**LOC100054696 (DnaJ homolog subfamily A member 1) in Equus caballus**

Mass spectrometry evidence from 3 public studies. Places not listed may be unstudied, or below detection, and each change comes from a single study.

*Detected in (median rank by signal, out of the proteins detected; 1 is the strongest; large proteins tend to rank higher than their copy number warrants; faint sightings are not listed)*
  myofibroblasts — no. 540 of 3200 (1 study)
  articular cartilage — no. 1500 of 3000 (1 study)
  common digital extensor tendon — no. 2500 of 3800 (1 study)
  superficial digital flexor tendon — no. 2800 of 4600 (1 study)
  deep digital flexor tendon — no. 2600 of 3900 (1 study)